Title: RGD1302996, Uncharacterized protein C6orf136 homolog in Rattus norvegicus

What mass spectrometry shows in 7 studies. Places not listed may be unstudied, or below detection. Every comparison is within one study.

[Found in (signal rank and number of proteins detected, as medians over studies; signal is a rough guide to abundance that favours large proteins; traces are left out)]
- cultured neuronal cells  no. 1900 of 6300 (1 study)
- heart  no. 2200 of 6700 (1 study)
- left ventricle  no. 2300 of 5400 (1 study)
- hippocampus  no. 2200 of 4800 (3 studies, 1700 to 2600)
- right ventricle  no. 2500 of 5300 (1 study)
- left atrium  no. 3000 of 5600 (1 study)
- nucleus accumbens  no. 2700 of 4600 (1 study)
- right atrium  no. 3000 of 5700 (1 study)
- frontal cortex  no. 3600 of 6700 (1 study)

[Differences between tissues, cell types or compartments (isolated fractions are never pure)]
- left atrium vs left ventricle [heart tissue of rats]: 1.7x lower (n=3)